**Myosin Light Chain (mlc-7), Caenorhabditis elegans [Q69Z12]**

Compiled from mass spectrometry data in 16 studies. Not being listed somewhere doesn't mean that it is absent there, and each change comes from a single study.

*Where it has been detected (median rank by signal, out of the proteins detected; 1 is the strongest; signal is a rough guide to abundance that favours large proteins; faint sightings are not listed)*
- whole body	rank 1500 of 5100 (4 studies, 1300 to 3100)
- whole organism	rank 1400 of 3800 (5 studies, 890 to 2100)
- whole animal	rank 1800 of 5200 (2 studies, 1400 to 2200)
- young adult	rank 2800 of 5200 (2 studies, 2200 to 3300)

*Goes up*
- adult day 10 vs adult day 1 — single whole adult Caenorhabditis elegans worms — 2.6-fold (n=10)
- adult day 5 vs adult day 1 — single whole adult Caenorhabditis elegans worms — 1.8-fold (n=11)
- mobility class C vs mobility class B — single whole aged Caenorhabditis elegans worms — 1.5-fold (n=10)
- added Sip1 vs no added chaperone — soluble fraction of lysate from non-synchronized hsp-17 deletion Caenorhabditis elegans heated at 37 °C — 1.7-fold (n=4)

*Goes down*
- day 5 vs day 1 of adulthood, wild type — whole adult C. elegans worms — 1.8-fold (n=4)

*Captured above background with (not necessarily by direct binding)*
- TurboID::PRG-1 pull-down vs TurboID::PIE-1 3'UTR control — TurboID proximity-labelling pull-downs from adult Caenorhabditis elegans — 4.5-fold (n=3)